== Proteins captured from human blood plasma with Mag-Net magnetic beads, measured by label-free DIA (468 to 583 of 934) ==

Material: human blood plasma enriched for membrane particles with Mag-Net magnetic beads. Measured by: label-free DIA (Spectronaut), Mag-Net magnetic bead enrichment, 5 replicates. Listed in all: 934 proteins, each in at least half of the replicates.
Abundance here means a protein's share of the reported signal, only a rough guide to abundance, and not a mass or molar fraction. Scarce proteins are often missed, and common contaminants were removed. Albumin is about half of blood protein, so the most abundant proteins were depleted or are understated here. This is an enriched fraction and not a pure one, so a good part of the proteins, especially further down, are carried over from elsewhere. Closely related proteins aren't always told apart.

{"Symbol": "ANGPTL3", "Name": "Angiopoietin-related protein 3", "Share (ppm)": 19, "Usual location": "secreted and cell projection"}
{"Symbol": "SLC4A1", "Name": "Band 3 anion transport protein", "Share (ppm)": 19, "Usual location": "cell membrane and basolateral cell membrane"}
{"Symbol": "PECAM1", "Name": "Platelet endothelial cell adhesion molecule", "Share (ppm)": 19, "Usual location": "cell membrane and membrane raft"}
{"Symbol": "TXNDC15", "Name": "Thioredoxin domain-containing protein 15", "Share (ppm)": 18, "Usual location": "cell projection and cilium membrane"}
{"Symbol": "CNN2", "Name": "Calponin-2", "Share (ppm)": 18, "Usual location": ""}
{"Symbol": "C2", "Name": "Complement C2", "Share (ppm)": 18, "Usual location": "secreted and cell surface"}
{"Symbol": "CAPN2", "Name": "Calpain-2 catalytic subunit", "Share (ppm)": 18, "Usual location": "cytoplasm and cell membrane"}
{"Symbol": "CX3CL1", "Name": "Fractalkine", "Share (ppm)": 18, "Usual location": "cell membrane and secreted"}
{"Symbol": "ACTR2", "Name": "Actin-related protein 2", "Share (ppm)": 18, "Usual location": "cytoplasm and cytoskeleton"}
{"Symbol": "RPLP2", "Name": "Large ribosomal subunit protein P2", "Share (ppm)": 18, "Usual location": ""}
{"Symbol": "ANTXR1", "Name": "Anthrax toxin receptor 1", "Share (ppm)": 18, "Usual location": "cell membrane and cell projection"}
{"Symbol": "GOLGB1", "Name": "Golgin subfamily B member 1", "Share (ppm)": 18, "Usual location": "Golgi"}
{"Symbol": "STX11", "Name": "Syntaxin-11", "Share (ppm)": 18, "Usual location": "membrane and Golgi"}
{"Symbol": "NUCB1", "Name": "Nucleobindin-1", "Share (ppm)": 18, "Usual location": "Golgi and cytoplasm"}
{"Symbol": "ANGPT1", "Name": "Angiopoietin-1", "Share (ppm)": 18, "Usual location": "secreted"}
{"Symbol": "CD109", "Name": "CD109 antigen", "Share (ppm)": 18, "Usual location": "cell membrane"}
{"Symbol": "CTSF", "Name": "Cathepsin F", "Share (ppm)": 18, "Usual location": "lysosome"}
{"Symbol": "SNCA", "Name": "Alpha-synuclein", "Share (ppm)": 18, "Usual location": "cytoplasm and membrane"}
{"Symbol": "PRDX6", "Name": "Peroxiredoxin-6", "Share (ppm)": 18, "Usual location": "cytoplasm and lysosome"}
{"Symbol": "MAN2A1", "Name": "Alpha-mannosidase 2", "Share (ppm)": 18, "Usual location": "Golgi"}
{"Symbol": "MPIG6B", "Name": "Megakaryocyte and platelet inhibitory receptor G6b", "Share (ppm)": 18, "Usual location": "endoplasmic reticulum and Golgi"}
{"Symbol": "ARHGDIB", "Name": "Rho GDP-dissociation inhibitor 2", "Share (ppm)": 17, "Usual location": "cytoplasm and cytosol"}
{"Symbol": "IGHV3-15", "Name": "Immunoglobulin heavy variable 3-15", "Share (ppm)": 17, "Usual location": "secreted and cell membrane"}
{"Symbol": "GPNMB", "Name": "Transmembrane glycoprotein NMB", "Share (ppm)": 17, "Usual location": "cell membrane and melanosome membrane"}
{"Symbol": "PGK1", "Name": "Phosphoglycerate kinase 1", "Share (ppm)": 17, "Usual location": "cytoplasm and cytosol"}
{"Symbol": "ILF3", "Name": "Interleukin enhancer-binding factor 3", "Share (ppm)": 17, "Usual location": "nucleus and nucleolus"}
{"Symbol": "CBLN2", "Name": "Cerebellin-2", "Share (ppm)": 17, "Usual location": "secreted"}
{"Symbol": "GANAB", "Name": "Neutral alpha-glucosidase AB", "Share (ppm)": 17, "Usual location": "endoplasmic reticulum and Golgi"}
{"Symbol": "AZU1", "Name": "Azurocidin", "Share (ppm)": 17, "Usual location": "cytoplasmic granule membrane"}
{"Symbol": "CADM1", "Name": "Cell adhesion molecule 1", "Share (ppm)": 17, "Usual location": "cell membrane and synapse"}
{"Symbol": "PTPRB", "Name": "Receptor-type tyrosine-protein phosphatase beta", "Share (ppm)": 17, "Usual location": "membrane"}
{"Symbol": "CDHR5", "Name": "Cadherin-related family member 5", "Share (ppm)": 17, "Usual location": "apical cell membrane and cell projection"}
{"Symbol": "LDHA", "Name": "L-lactate dehydrogenase A chain", "Share (ppm)": 17, "Usual location": "cytoplasm"}
{"Symbol": "ARPC2", "Name": "Actin-related protein 2/3 complex subunit 2", "Share (ppm)": 17, "Usual location": "cytoplasm and cytoskeleton"}
{"Symbol": "TNN", "Name": "Tenascin-N", "Share (ppm)": 17, "Usual location": "secreted and extracellular space"}
{"Symbol": "CTSS", "Name": "Cathepsin S", "Share (ppm)": 17, "Usual location": "lysosome and secreted"}
{"Symbol": "FCER1G", "Name": "High affinity immunoglobulin epsilon receptor subunit gamma", "Share (ppm)": 16, "Usual location": "cell membrane"}
{"Symbol": "HGFAC", "Name": "Hepatocyte growth factor activator serine protease", "Share (ppm)": 16, "Usual location": "secreted"}
{"Symbol": "AZGP1", "Name": "Zinc-alpha-2-glycoprotein", "Share (ppm)": 16, "Usual location": "secreted"}
{"Symbol": "ARPC3", "Name": "Actin-related protein 2/3 complex subunit 3", "Share (ppm)": 16, "Usual location": "cytoplasm and cytoskeleton"}
{"Symbol": "CDH6", "Name": "Cadherin-6", "Share (ppm)": 16, "Usual location": "cell membrane"}
{"Symbol": "ARPC5", "Name": "Actin-related protein 2/3 complex subunit 5", "Share (ppm)": 16, "Usual location": "cytoplasm and cytoskeleton"}
{"Symbol": "CLTC", "Name": "Clathrin heavy chain 1", "Share (ppm)": 16, "Usual location": "cytoplasmic vesicle membrane and membrane"}
{"Symbol": "CYFIP1", "Name": "Cytoplasmic FMR1-interacting protein 1", "Share (ppm)": 16, "Usual location": "cytoplasm and perinuclear region"}
{"Symbol": "MIA3", "Name": "Transport and Golgi organization protein 1 homolog", "Share (ppm)": 16, "Usual location": "endoplasmic reticulum"}
{"Symbol": "IGKV1-8", "Name": "Immunoglobulin kappa variable 1-8", "Share (ppm)": 16, "Usual location": "secreted and cell membrane"}
{"Symbol": "YWHAQ", "Name": "14-3-3 protein theta", "Share (ppm)": 16, "Usual location": "cytoplasm"}
{"Symbol": "NAP1L4", "Name": "Nucleosome assembly protein 1-like 4", "Share (ppm)": 16, "Usual location": "nucleus and cytoplasm"}
{"Symbol": "CAPZA1", "Name": "F-actin-capping protein subunit alpha-1", "Share (ppm)": 16, "Usual location": "cytoplasm and cytoskeleton"}
{"Symbol": "FMOD", "Name": "Fibromodulin", "Share (ppm)": 16, "Usual location": "secreted and extracellular space"}
{"Symbol": "PCDH18", "Name": "Protocadherin-18", "Share (ppm)": 16, "Usual location": "cell membrane"}
{"Symbol": "EHD1", "Name": "EH domain-containing protein 1", "Share (ppm)": 16, "Usual location": "recycling endosome membrane and early endosome membrane"}
{"Symbol": "CCT3", "Name": "T-complex protein 1 subunit gamma", "Share (ppm)": 16, "Usual location": "cytoplasm"}
{"Symbol": "FCN2", "Name": "Ficolin-2", "Share (ppm)": 15, "Usual location": "secreted"}
{"Symbol": "PRKACB", "Name": "cAMP-dependent protein kinase catalytic subunit beta", "Share (ppm)": 15, "Usual location": "cytoplasm and cell membrane"}
{"Symbol": "CFI", "Name": "Complement factor I", "Share (ppm)": 15, "Usual location": "secreted and extracellular space"}
{"Symbol": "CFD", "Name": "Complement factor D", "Share (ppm)": 15, "Usual location": "secreted"}
{"Symbol": "CYB5R3", "Name": "NADH-cytochrome b5 reductase 3", "Share (ppm)": 15, "Usual location": "endoplasmic reticulum and mitochondrion"}
{"Symbol": "LDLR", "Name": "Low-density lipoprotein receptor", "Share (ppm)": 15, "Usual location": "cell membrane and membrane"}
{"Symbol": "HMCN2", "Name": "Hemicentin-2", "Share (ppm)": 15, "Usual location": "secreted and extracellular space"}
{"Symbol": "FCAMR", "Name": "High affinity immunoglobulin alpha and immunoglobulin mu Fc receptor", "Share (ppm)": 15, "Usual location": "cell membrane"}
{"Symbol": "AEBP1", "Name": "Adipocyte enhancer-binding protein 1", "Share (ppm)": 15, "Usual location": "secreted and cytoplasm"}
{"Symbol": "RAB14", "Name": "Ras-related protein Rab-14", "Share (ppm)": 15, "Usual location": "recycling endosome and early endosome membrane"}
{"Symbol": "CAPZA2", "Name": "F-actin-capping protein subunit alpha-2", "Share (ppm)": 15, "Usual location": ""}
{"Symbol": "ANGPTL8", "Name": "Angiopoietin-like protein 8", "Share (ppm)": 15, "Usual location": "secreted"}
{"Symbol": "RHOA", "Name": "Transforming protein RhoA", "Share (ppm)": 15, "Usual location": "cell membrane and cytoplasm"}
{"Symbol": "OLFML3", "Name": "Olfactomedin-like protein 3", "Share (ppm)": 15, "Usual location": "secreted"}
{"Symbol": "ADAM10", "Name": "Disintegrin and metalloproteinase domain-containing protein 10", "Share (ppm)": 15, "Usual location": "cell membrane and Golgi"}
{"Symbol": "FGFBP2", "Name": "Fibroblast growth factor-binding protein 2", "Share (ppm)": 15, "Usual location": "secreted and extracellular space"}
{"Symbol": "MYL12B/MYL12A", "Name": "Myosin regulatory light chain 12B", "Share (ppm)": 14, "Usual location": ""}
{"Symbol": "IGLV3-19", "Name": "Immunoglobulin lambda variable 3-19", "Share (ppm)": 14, "Usual location": "secreted and cell membrane"}
{"Symbol": "NEXN", "Name": "Nexilin", "Share (ppm)": 14, "Usual location": "cytoplasm and cytoskeleton"}
{"Symbol": "PPIF", "Name": "Peptidyl-prolyl cis-trans isomerase F, mitochondrial", "Share (ppm)": 14, "Usual location": "mitochondrion"}
{"Symbol": "CAPNS1", "Name": "Calpain small subunit 1", "Share (ppm)": 14, "Usual location": "cytoplasm and cell membrane"}
{"Symbol": "RAP2B", "Name": "Ras-related protein Rap-2b", "Share (ppm)": 14, "Usual location": "recycling endosome membrane"}
{"Symbol": "ATP5F1B", "Name": "ATP synthase F(1) complex subunit beta, mitochondrial", "Share (ppm)": 14, "Usual location": "mitochondrion"}
{"Symbol": "CDH13", "Name": "Cadherin-13", "Share (ppm)": 14, "Usual location": "cell membrane and cytoplasm"}
{"Symbol": "TSKU", "Name": "Tsukushi", "Share (ppm)": 14, "Usual location": "secreted"}
{"Symbol": "IGKV2-28/IGKV2D-28", "Name": "Immunoglobulin kappa variable 2-28", "Share (ppm)": 14, "Usual location": "secreted and cell membrane"}
{"Symbol": "MYCT1", "Name": "Myc target protein 1", "Share (ppm)": 14, "Usual location": "nucleus"}
{"Symbol": "DSG2", "Name": "Desmoglein-2", "Share (ppm)": 14, "Usual location": "cell membrane and cell junction"}
{"Symbol": "SDC4", "Name": "Syndecan-4", "Share (ppm)": 14, "Usual location": "membrane and secreted"}
{"Symbol": "H4C1", "Name": "Histone H4", "Share (ppm)": 14, "Usual location": "nucleus and chromosome"}
{"Symbol": "NOTCH2", "Name": "Neurogenic locus notch homolog protein 2", "Share (ppm)": 14, "Usual location": "cell membrane and nucleus"}
{"Symbol": "MST1", "Name": "Hepatocyte growth factor-like protein", "Share (ppm)": 14, "Usual location": "secreted"}
{"Symbol": "SERPINA11", "Name": "Serpin A11", "Share (ppm)": 14, "Usual location": "secreted"}
{"Symbol": "INHBE", "Name": "Inhibin beta E chain", "Share (ppm)": 13, "Usual location": "secreted"}
{"Symbol": "F11R", "Name": "Junctional adhesion molecule A", "Share (ppm)": 13, "Usual location": "cell junction and tight junction"}
{"Symbol": "CORO1B", "Name": "Coronin-1B", "Share (ppm)": 13, "Usual location": "cytoplasm and cytoskeleton"}
{"Symbol": "LIPC", "Name": "Hepatic triacylglycerol lipase", "Share (ppm)": 13, "Usual location": "secreted"}
{"Symbol": "PIGR", "Name": "Polymeric immunoglobulin receptor", "Share (ppm)": 13, "Usual location": "cell membrane and secreted"}
{"Symbol": "SERPINB1", "Name": "Leukocyte elastase inhibitor", "Share (ppm)": 13, "Usual location": "secreted and cytoplasm"}
{"Symbol": "PKDCC", "Name": "Extracellular tyrosine-protein kinase PKDCC", "Share (ppm)": 13, "Usual location": "secreted and Golgi"}
{"Symbol": "SULT1A1", "Name": "Sulfotransferase 1A1", "Share (ppm)": 13, "Usual location": "cytoplasm"}
{"Symbol": "TXN", "Name": "Thioredoxin", "Share (ppm)": 13, "Usual location": "nucleus and cytoplasm"}
{"Symbol": "ARHGAP18", "Name": "Rho GTPase-activating protein 18", "Share (ppm)": 13, "Usual location": "cytoplasm"}
{"Symbol": "DSTN", "Name": "Destrin", "Share (ppm)": 13, "Usual location": ""}
{"Symbol": "ABI1", "Name": "Abl interactor 1", "Share (ppm)": 13, "Usual location": "cytoplasm and nucleus"}
{"Symbol": "CCT5", "Name": "T-complex protein 1 subunit epsilon", "Share (ppm)": 13, "Usual location": "cytoplasm and cytoskeleton"}
{"Symbol": "ADAMTS8", "Name": "A disintegrin and metalloproteinase with thrombospondin motifs 8", "Share (ppm)": 13, "Usual location": "secreted and extracellular space"}
{"Symbol": "COL6A3", "Name": "Collagen alpha-3(VI) chain", "Share (ppm)": 13, "Usual location": "secreted and extracellular space"}
{"Symbol": "CHST12", "Name": "Carbohydrate sulfotransferase 12", "Share (ppm)": 12, "Usual location": "Golgi"}
{"Symbol": "LASP1", "Name": "LIM and SH3 domain protein 1", "Share (ppm)": 12, "Usual location": "cytoplasm and cell cortex"}
{"Symbol": "RAB7A", "Name": "Ras-related protein Rab-7a", "Share (ppm)": 12, "Usual location": "cytoplasmic vesicle and phagosome membrane"}
{"Symbol": "PGRMC1", "Name": "Membrane-associated progesterone receptor component 1", "Share (ppm)": 12, "Usual location": "microsome membrane and smooth endoplasmic reticulum membrane"}
{"Symbol": "PRKAR2B", "Name": "cAMP-dependent protein kinase type II-beta regulatory subunit", "Share (ppm)": 12, "Usual location": "cytoplasm and cell membrane"}
{"Symbol": "SLC25A5/SLC25A6", "Name": "ADP/ATP translocase 2", "Share (ppm)": 12, "Usual location": "mitochondrion and membrane"}
{"Symbol": "NME1", "Name": "Nucleoside diphosphate kinase A", "Share (ppm)": 12, "Usual location": "cytoplasm and nucleus"}
{"Symbol": "ARPC4", "Name": "Actin-related protein 2/3 complex subunit 4", "Share (ppm)": 12, "Usual location": "cytoplasm and cytoskeleton"}
{"Symbol": "KIF2A", "Name": "Kinesin-like protein KIF2A", "Share (ppm)": 12, "Usual location": "cytoplasm and cytoskeleton"}
{"Symbol": "CTSL", "Name": "Procathepsin L", "Share (ppm)": 12, "Usual location": "lysosome and apical cell membrane"}
{"Symbol": "IDH2", "Name": "Isocitrate dehydrogenase [NADP], mitochondrial", "Share (ppm)": 12, "Usual location": "mitochondrion"}
{"Symbol": "PSMB9", "Name": "Proteasome subunit beta type-9", "Share (ppm)": 12, "Usual location": "cytoplasm and nucleus"}
{"Symbol": "CILP", "Name": "Cartilage intermediate layer protein 1", "Share (ppm)": 12, "Usual location": "secreted and extracellular space"}
{"Symbol": "PDGFC", "Name": "Platelet-derived growth factor C", "Share (ppm)": 12, "Usual location": "cytoplasm and cytosol"}
{"Symbol": "ASPH", "Name": "Aspartyl/asparaginyl beta-hydroxylase", "Share (ppm)": 12, "Usual location": "endoplasmic reticulum and sarcoplasmic reticulum membrane"}